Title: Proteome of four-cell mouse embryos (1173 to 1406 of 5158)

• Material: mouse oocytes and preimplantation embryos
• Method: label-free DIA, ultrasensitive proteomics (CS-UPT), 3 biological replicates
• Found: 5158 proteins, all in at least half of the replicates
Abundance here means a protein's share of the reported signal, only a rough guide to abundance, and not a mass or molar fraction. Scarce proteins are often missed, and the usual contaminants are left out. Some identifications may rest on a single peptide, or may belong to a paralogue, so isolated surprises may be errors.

• Tubb3 – Tubulin beta-3 chain [Q9ERD7]	0.012%
• Isca1 – Iron-sulfur cluster assembly 1 homolog, mitochondrial [Q9D924]	0.011%
• Myo1c – Unconventional myosin-Ic [Q9WTI7]	0.011%
• Snrpd2 – Small nuclear ribonucleoprotein Sm D2 [P62317]	0.011%
• Atp6v0a1 – V-type proton ATPase 116 kDa subunit a 1 [Q9Z1G4]	0.011%
• Ssh3 – Protein phosphatase Slingshot homolog 3 [Q8K330]	0.011%
• Rae1 – mRNA export factor [Q8C570]	0.011%
• Pcca – Propionyl-CoA carboxylase alpha chain, mitochondrial [Q91ZA3]	0.011%
• Dpp3 – Dipeptidyl peptidase 3 [Q99KK7]	0.011%
• Ddx21 – Nucleolar RNA helicase 2 [Q9JIK5]	0.011%
• Zfpl1 – Zinc finger protein-like 1 [Q9DB43]	0.011%
• G3bp2 – Ras GTPase-activating protein-binding protein 2 [P97379]	0.011%
• Lrrc57 – Leucine-rich repeat-containing protein 57 [Q9D1G5]	0.011%
• Rab33b – Ras-related protein Rab-33B [O35963]	0.011%
• Etfa – Electron transfer flavoprotein subunit alpha, mitochondrial [Q99LC5]	0.011%
• Slc35b2 – Adenosine 3'-phospho 5'-phosphosulfate transporter 1 [Q91ZN5]	0.011%
• Gnpda1 – Glucosamine-6-phosphate deaminase 1 [O88958]	0.011%
• Cndp2 – Cytosolic non-specific dipeptidase [Q9D1A2]	0.011%
• Mark2 – Serine/threonine-protein kinase MARK2 [Q05512]	0.011%
• Dop1b – Protein DOP1B [Q3UHQ6]	0.011%
• Cd55 – Complement decay-accelerating factor, GPI-anchored [Q61475]	0.011%
• Pmm2 – Phosphomannomutase 2 [Q9Z2M7]	0.011%
• Ktn1 – Kinectin [Q61595]	0.011%
• Sh3glb2 – Endophilin-B2 [Q8R3V5]	0.011%
• Eif3l – Eukaryotic translation initiation factor 3 subunit L [Q8QZY1]	0.011%
• Trmt11 – tRNA (guanine(10)-N(2))-methyltransferase TRMT11 [Q9CWH5]	0.011%
• Rars2 – Probable arginine--tRNA ligase, mitochondrial [Q3U186]	0.011%
• Ctsd – Cathepsin D [P18242]	0.011%
• Bscl2 – Seipin [Q9Z2E9]	0.011%
• Ppp4r1 – Serine/threonine-protein phosphatase 4 regulatory subunit 1 [Q8K2V1]	0.011%
• Mapk8 – Mitogen-activated protein kinase 8 [Q91Y86]	0.011%
• Khdc1b – KH homology domain-containing protein 1B [P0C7A0]	0.011%
• Rps6ka1 – Ribosomal protein S6 kinase alpha-1 [P18653]	0.011%
• Prpf19 – Pre-mRNA-processing factor 19 [Q99KP6]	0.011%
• Wipi2 – WD repeat domain phosphoinositide-interacting protein 2 [Q80W47]	0.011%
• Ppp1r12a – Protein phosphatase 1 regulatory subunit 12A [Q9DBR7]	0.011%
• Micos10 – MICOS complex subunit Mic10 [Q7TNS2]	0.011%
• Acaa1a – 3-ketoacyl-CoA thiolase A, peroxisomal [Q921H8]	0.011%
• Tmod3 – Tropomodulin-3 [Q9JHJ0]	0.011%
• Gng12 – Guanine nucleotide-binding protein G(I)/G(S)/G(O) subunit gamma-12 [Q9DAS9]	0.011%
• Gtse1 – G2 and S phase-expressed protein 1 [Q8R080]	0.011%
• Hgs – Hepatocyte growth factor-regulated tyrosine kinase substrate [Q99LI8]	0.011%
• Abr – Active breakpoint cluster region-related protein [Q5SSL4]	0.011%
• Hdlbp – Vigilin [Q8VDJ3]	0.011%
• Sptbn1 – Spectrin beta chain, non-erythrocytic 1 [Q62261]	0.011%
• Eif2b1 – Translation initiation factor eIF2B subunit alpha [Q99LC8]	0.011%
• Suclg1 – Succinate--CoA ligase [ADP/GDP-forming] subunit alpha, mitochondrial [Q9WUM5]	0.011%
• Ndufb6 – NADH dehydrogenase [ubiquinone] 1 beta subcomplex subunit 6 [Q3UIU2]	0.011%
• Syngr3 – Synaptogyrin-3 [Q8R191]	0.011%
• Ppp2r2d – Serine/threonine-protein phosphatase 2A 55 kDa regulatory subunit B delta isoform [Q925E7]	0.011%
• Lsm4 – U6 snRNA-associated Sm-like protein LSm4 [Q9QXA5]	0.011%
• Myo10 – Unconventional myosin-X [F8VQB6]	0.011%
• Cul3 – Cullin-3 [Q9JLV5]	0.011%
• Ckap2 – Cytoskeleton-associated protein 2 [Q3V1H1]	0.011%
• Cars2 – Probable cysteine--tRNA ligase, mitochondrial [Q8BYM8]	0.011%
• Galk1 – Galactokinase [Q9R0N0]	0.011%
• Kpna6 – Importin subunit alpha-7 [O35345]	0.011%
• Uba3 – NEDD8-activating enzyme E1 catalytic subunit [Q8C878]	0.011%
• Trmt112 – Multifunctional methyltransferase subunit TRM112-like protein [Q9DCG9]	0.011%
• Atp2c1 – Calcium-transporting ATPase type 2C member 1 [Q80XR2]	0.011%
• Sumo1 – Small ubiquitin-related modifier 1 [P63166]	0.011%
• Usp19 – Ubiquitin carboxyl-terminal hydrolase 19 [Q3UJD6]	0.011%
• Ufc1 – Ubiquitin-fold modifier-conjugating enzyme 1 [Q9CR09]	0.011%
• Gmppb – Mannose-1-phosphate guanylyltransferase catalytic subunit beta [Q8BTZ7]	0.011%
• Slc25a10 – Mitochondrial dicarboxylate carrier [Q9QZD8]	0.011%
• Pnpt1 – Polyribonucleotide nucleotidyltransferase 1, mitochondrial [Q8K1R3]	0.011%
• Tpm3 – Tropomyosin alpha-3 chain [P21107]	0.011%
• Vti1b – Vesicle transport through interaction with t-SNAREs homolog 1B [O88384]	0.011%
• Nsun2 – RNA cytosine C(5)-methyltransferase NSUN2 [Q1HFZ0]	0.011%
• Mmab – Corrinoid adenosyltransferase MMAB [Q9D273]	0.011%
• Mdm4 – Protein Mdm4 [O35618]	0.011%
• Nt5c2 – Cytosolic purine 5'-nucleotidase [Q3V1L4]	0.011%
• Eif5b – Eukaryotic translation initiation factor 5B [Q05D44]	0.011%
• Api5 – Apoptosis inhibitor 5 [O35841]	0.011%
• Acot3 – Acyl-coenzyme A thioesterase 3 [Q9QYR7]	0.011%
• Hmg20a – High mobility group protein 20A [Q9DC33]	0.011%
• Dek – Protein DEK [Q7TNV0]	0.011%
• Hpdl – 4-hydroxyphenylpyruvate dioxygenase-like protein [Q8K248]	0.011%
• Bcap31 – B-cell receptor-associated protein 31 [Q61335]	0.011%
• Asf1b – Histone chaperone ASF1B [Q9DAP7]	0.011%
• Tmsb10 – Thymosin beta-10 [Q6ZWY8]	0.011%
• Spart – Spartin [Q8R1X6]	0.011%
• Nomo1 – BOS complex subunit NOMO1 [Q6GQT9]	0.011%
• Hat1 – Histone acetyltransferase type B catalytic subunit [Q8BY71]	0.011%
• Stt3b – Dolichyl-diphosphooligosaccharide--protein glycosyltransferase subunit STT3B [Q3TDQ1]	0.011%
• Ttc4 – Tetratricopeptide repeat protein 4 [Q8R3H9]	0.011%
• Fermt2 – Fermitin family homolog 2 [Q8CIB5]	0.011%
• Tbcc – Tubulin-specific chaperone C [Q8VCN9]	0.011%
• Hnrnpd – Heterogeneous nuclear ribonucleoprotein D0 [Q60668]	0.011%
• Rrm1 – Ribonucleoside-diphosphate reductase large subunit [P07742]	0.011%
• Rpl5 – Large ribosomal subunit protein uL18 [P47962]	0.011%
• Scamp3 – Secretory carrier-associated membrane protein 3 [O35609]	0.011%
• Htra2 – Serine protease HTRA2, mitochondrial [Q9JIY5]	0.01%
• Creld2 – Protein disulfide isomerase Creld2 [Q9CYA0]	0.01%
• Rpl36a – Large ribosomal subunit protein eL42 [P83882]	0.01%
• Sec13 – Protein SEC13 homolog [Q9D1M0]	0.01%
• Ap3s1 – AP-3 complex subunit sigma-1 [Q9DCR2]	0.01%
• Xrcc5 – X-ray repair cross-complementing protein 5 [P27641]	0.01%
• Vps4b – Vacuolar protein sorting-associated protein 4B [P46467]	0.01%
• Wasl – Actin nucleation-promoting factor WASL [Q91YD9]	0.01%
• Mms19 – MMS19 nucleotide excision repair protein homolog [Q9D071]	0.01%
• Pacs1 – Phosphofurin acidic cluster sorting protein 1 [Q8K212]	0.01%
• Supt16h – FACT complex subunit SPT16 [Q920B9]	0.01%
• Smc1a – Structural maintenance of chromosomes protein 1A [Q9CU62]	0.01%
• Ppid – Peptidyl-prolyl cis-trans isomerase D [Q9CR16]	0.01%
• Pgrmc1 – Membrane-associated progesterone receptor component 1 [O55022]	0.01%
• Hspa1l – Heat shock 70 kDa protein 1-like [P16627]	0.01%
• Pik3c3 – Phosphatidylinositol 3-kinase catalytic subunit type 3 [Q6PF93]	0.01%
• Kpna7 – Importin subunit alpha-8 [C0LLJ0]	0.01%
• Nploc4 – Nuclear protein localization protein 4 homolog [P60670]	0.01%
• Ccdc124 – Coiled-coil domain-containing protein 124 [Q9D8X2]	0.01%
• Ccdc50 – Coiled-coil domain-containing protein 50 [Q810U5]	0.01%
• Smc2 – Structural maintenance of chromosomes protein 2 [Q8CG48]	0.01%
• Ppip5k2 – Inositol hexakisphosphate and diphosphoinositol-pentakisphosphate kinase 2 [Q6ZQB6]	0.01%
• Camk2g – Calcium/calmodulin-dependent protein kinase type II subunit gamma [Q923T9]	0.01%
• Csnk2b – Casein kinase II subunit beta [P67871]	0.01%
• Kif1a – Kinesin-like protein KIF1A [P33173]	0.01%
• Ugp2 – UTP--glucose-1-phosphate uridylyltransferase [Q91ZJ5]	0.01%
• Prdx6 – Peroxiredoxin-6 [O08709]	0.01%
• Zw10 – Centromere/kinetochore protein zw10 homolog [O54692]	0.01%
• Ankfy1 – Rabankyrin-5 [Q810B6]	0.01%
• Acad11 – Acyl-CoA dehydrogenase family member 11 [Q80XL6]	0.01%
• Glrx5 – Glutaredoxin-related protein 5, mitochondrial [Q80Y14]	0.01%
• Vil1 – Villin-1 [Q62468]	0.01%
• Dnajc8 – DnaJ homolog subfamily C member 8 [Q6NZB0]	0.01%
• Rps10 – Small ribosomal subunit protein eS10 [P63325]	0.01%
• Ciao2b – Cytosolic iron-sulfur assembly component 2B [Q9D187]	0.01%
• Ppme1 – Protein phosphatase methylesterase 1 [Q8BVQ5]	0.01%
• Sh3gl1 – Endophilin-A2 [Q62419]	0.01%
• Msh6 – DNA mismatch repair protein Msh6 [P54276]	0.01%
• Coro7 – Coronin-7 [Q9D2V7]	0.01%
• Tcea1 – Transcription elongation factor A protein 1 [P10711]	0.01%
• Chchd6 – MICOS complex subunit Mic25 [Q91VN4]	0.01%
• Ptgis – Prostacyclin synthase [O35074]	0.01%
• Atp6v1f – V-type proton ATPase subunit F [Q9D1K2]	0.01%
• Sae1 – SUMO-activating enzyme subunit 1 [Q9R1T2]	0.01%
• Dcun1d5 – DCN1-like protein 5 [Q9CXV9]	0.01%
• Sytl4 – Synaptotagmin-like protein 4 [Q9R0Q1]	0.01%
• Nceh1 – Neutral cholesterol ester hydrolase 1 [Q8BLF1]	0.01%
• Cnbp – CCHC-type zinc finger nucleic acid binding protein [P53996]	0.01%
• Tsnax – Translin-associated protein X [Q9QZE7]	0.01%
• Chordc1 – Cysteine and histidine-rich domain-containing protein 1 [Q9D1P4]	0.01%
• Csde1 – Cold shock domain-containing protein E1 [Q91W50]	0.01%
• Tm9sf3 – Transmembrane 9 superfamily member 3 [Q9ET30]	0.01%
• Nedd8 – Ubiquitin-like protein NEDD8 [P29595]	0.01%
• Kpna1 – Importin subunit alpha-5 [Q60960]	0.01%
• Ndufs2 – NADH dehydrogenase [ubiquinone] iron-sulfur protein 2, mitochondrial [Q91WD5]	0.01%
• Rps27l – Small ribosomal subunit protein eS27-like [Q6ZWY3]	0.01%
• Csnk1a1 – Casein kinase I isoform alpha [Q8BK63]	0.01%
• Fut11 – GDP-fucose protein O-fucosyltransferase 4 [Q8BHC9]	0.01%
• Ctps2 – CTP synthase 2 [P70303]	0.01%
• Trafd1 – TRAF-type zinc finger domain-containing protein 1 [Q3UDK1]	0.01%
• H1-1 – Histone H1.1 [P43275]	0.01%
• Fbp1 – Fructose-1,6-bisphosphatase 1 [Q9QXD6]	0.0099%
• Mapk9 – Mitogen-activated protein kinase 9 [Q9WTU6]	0.0099%
• Cyfip1 – Cytoplasmic FMR1-interacting protein 1 [Q7TMB8]	0.0099%
• Calb1 – Calbindin [P12658]	0.0099%
• Itsn2 – Intersectin-2 [Q9Z0R6]	0.0099%
• Thnsl1 – Threonine synthase-like 1 [Q8BH55]	0.0099%
• Atp6v1g1 – V-type proton ATPase subunit G 1 [Q9CR51]	0.0099%
• Rnf220 – E3 ubiquitin-protein ligase Rnf220 [Q6PDX6]	0.0099%
• Dbnl – Drebrin-like protein [Q62418]	0.0099%
• Dcaf11 – DDB1- and CUL4-associated factor 11 [Q91VU6]	0.0099%
• Smc4 – Structural maintenance of chromosomes protein 4 [Q8CG47]	0.0099%
• Inpp5f – Phosphatidylinositide phosphatase SAC2 [Q8CDA1]	0.0099%
• Lyz1 – Lysozyme C-1 [P17897]	0.0098%
• Ppp6c – Serine/threonine-protein phosphatase 6 catalytic subunit [Q9CQR6]	0.0098%
• Spcs2 – Signal peptidase complex subunit 2 [Q9CYN2]	0.0098%
• Arfip1 – Arfaptin-1 [G5E8V9]	0.0098%
• Aimp2 – Aminoacyl tRNA synthase complex-interacting multifunctional protein 2 [Q8R010]	0.0097%
• Gsta2 – Glutathione S-transferase A2 [P10648]	0.0097%
• Stard13 – StAR-related lipid transfer protein 13 [Q923Q2]	0.0097%
• Atp5mg – ATP synthase F(0) complex subunit g, mitochondrial [Q9CPQ8]	0.0097%
• Vps29 – Vacuolar protein sorting-associated protein 29 [Q9QZ88]	0.0097%
• Gna11 – Guanine nucleotide-binding protein subunit alpha-11 [P21278]	0.0097%
• Mphosph10 – U3 small nucleolar ribonucleoprotein protein MPP10 [Q810V0]	0.0097%
• Atxn2l – Ataxin-2-like protein [Q7TQH0]	0.0097%
• Fbxo15 – F-box only protein 15 [Q9QZN0]	0.0097%
• Rubcn – Run domain Beclin-1-interacting and cysteine-rich domain-containing protein [Q80U62]	0.0097%
• Gemin5 – Gem-associated protein 5 [Q8BX17]	0.0097%
• Cwc22 – Pre-mRNA-splicing factor CWC22 homolog [Q8C5N3]	0.0097%
• Trappc5 – Trafficking protein particle complex subunit 5 [Q9CQA1]	0.0097%
• Pfas – Phosphoribosylformylglycinamidine synthase [Q5SUR0]	0.0096%
• Hectd1 – E3 ubiquitin-protein ligase HECTD1 [Q69ZR2]	0.0096%
• Drg2 – Developmentally-regulated GTP-binding protein 2 [Q9QXB9]	0.0096%
• Nup133 – Nuclear pore complex protein Nup133 [Q8R0G9]	0.0096%
• Apmap – Adipocyte plasma membrane-associated protein [Q9D7N9]	0.0096%
• Chmp2b – Charged multivesicular body protein 2b [Q8BJF9]	0.0096%
• Mrps25 – Small ribosomal subunit protein mS25 [Q9D125]	0.0096%
• Fam107b – Protein FAM107B [Q3TGF2]	0.0096%
• Vamp3 – Vesicle-associated membrane protein 3 [P63024]	0.0096%
• Rab4b – Ras-related protein Rab-4B [Q91ZR1]	0.0096%
• Naa10 – N-alpha-acetyltransferase 10 [Q9QY36]	0.0096%
• Wdr48 – WD repeat-containing protein 48 [Q8BH57]	0.0096%
• Nono – Non-POU domain-containing octamer-binding protein [Q99K48]	0.0096%
• Phf14 – PHD finger protein 14 [Q9D4H9]	0.0096%
• Tpr – Nucleoprotein TPR [F6ZDS4]	0.0096%
• Wdr37 – WD repeat-containing protein 37 [Q8CBE3]	0.0096%
• Eif3d – Eukaryotic translation initiation factor 3 subunit D [O70194]	0.0096%
• Cpne1 – Copine-1 [Q8C166]	0.0096%
• Naa30 – N-alpha-acetyltransferase 30 [Q8CES0]	0.0095%
• Mat1a – S-adenosylmethionine synthase isoform type-1 [Q91X83]	0.0095%
• Pgm3 – Phosphoacetylglucosamine mutase [Q9CYR6]	0.0095%
• Zpr1 – Zinc finger protein ZPR1 [Q62384]	0.0095%
• Magoh – Protein mago nashi homolog [P61327]	0.0095%
• Rac3 – Ras-related C3 botulinum toxin substrate 3 [P60764]	0.0095%
• Vcpip1 – Deubiquitinating protein VCPIP1 [Q8CDG3]	0.0095%
• Tm7sf3 – Transmembrane 7 superfamily member 3 [Q9CRG1]	0.0095%
• Ybx1 – Y-box-binding protein 1 [P62960]	0.0095%
• Rdh10 – Retinol dehydrogenase 10 [Q8VCH7]	0.0094%
• Tmpo – Lamina-associated polypeptide 2, isoforms beta/delta/epsilon/gamma [Q61029]	0.0094%
• Sec22a – Vesicle-trafficking protein SEC22a [Q8BH47]	0.0094%
• Reep2 – Receptor expression-enhancing protein 2 [Q8VCD6]	0.0094%
• Crkl – Crk-like protein [P47941]	0.0094%
• Cacfd1 – Calcium channel flower homolog [Q8BG21]	0.0094%
• Wwc2 – Protein WWC2 [Q6NXJ0]	0.0094%
• Eif3g – Eukaryotic translation initiation factor 3 subunit G [Q9Z1D1]	0.0094%
• Gnb4 – Guanine nucleotide-binding protein subunit beta-4 [P29387]	0.0093%
• Pitpnb – Phosphatidylinositol transfer protein beta isoform [P53811]	0.0093%
• Arl2 – ADP-ribosylation factor-like protein 2 [Q9D0J4]	0.0093%
• Ppp1cb – Serine/threonine-protein phosphatase PP1-beta catalytic subunit [P62141]	0.0093%
• Chmp1b1 – Charged multivesicular body protein 1B1 [Q99LU0]	0.0093%
• Msh2 – DNA mismatch repair protein Msh2 [P43247]	0.0093%
• Shcbp1 – SHC SH2 domain-binding protein 1 [Q9Z179]	0.0093%
• Dtymk – Thymidylate kinase [P97930]	0.0093%
• Mtr – Methionine synthase [A6H5Y3]	0.0093%
• Tmem135 – Transmembrane protein 135 [Q9CYV5]	0.0093%
• Rangap1 – Ran GTPase-activating protein 1 [P46061]	0.0093%
• Pter – N-acetyltaurine hydrolase [Q60866]	0.0093%
• Dnajb1 – DnaJ homolog subfamily B member 1 [Q9QYJ3]	0.0093%
• Ppp5c – Serine/threonine-protein phosphatase 5 [Q60676]	0.0093%
• Ap3b1 – AP-3 complex subunit beta-1 [Q9Z1T1]	0.0093%
• Trappc1 – Trafficking protein particle complex subunit 1 [Q5NCF2]	0.0092%
• Oosp1 – Oocyte-secreted protein 1 [Q925U0]	0.0092%